== S4 RNA-binding domain-containing protein (IMP3) in Gallus gallus ==

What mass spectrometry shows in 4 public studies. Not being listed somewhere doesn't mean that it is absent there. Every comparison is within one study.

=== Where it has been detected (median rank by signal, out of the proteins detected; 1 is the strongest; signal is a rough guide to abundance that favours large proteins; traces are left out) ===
  midbrain — rank 1000 of 5800 (1 study)
  DT40 cells — rank 1200 of 4100 (1 study)
  chondrogenic micromass culture — rank 1800 of 5900 (1 study)

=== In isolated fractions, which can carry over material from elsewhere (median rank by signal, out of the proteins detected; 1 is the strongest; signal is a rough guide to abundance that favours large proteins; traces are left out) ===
  DT40 cells, chromatin — rank 300 of 4200 (1 study)

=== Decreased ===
  day 15 vs day 1 of chondrogenic culture, in chondrogenic micromass cultures from chicken embryonic limb bud chondroprogenitor cells: 1.8× (n=3)
  day 6 vs day 1 of chondrogenic culture, in chondrogenic micromass cultures from chicken embryonic limb bud chondroprogenitor cells: 2.3× (n=3)

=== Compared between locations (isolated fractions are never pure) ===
  migrasomes (collagen) vs cell body, in Gallus gallus embryo cells: 1.6× lower (n=3)
  migrasomes (trypsin) vs cell body, in Gallus gallus embryo cells: 1.4× lower (n=2)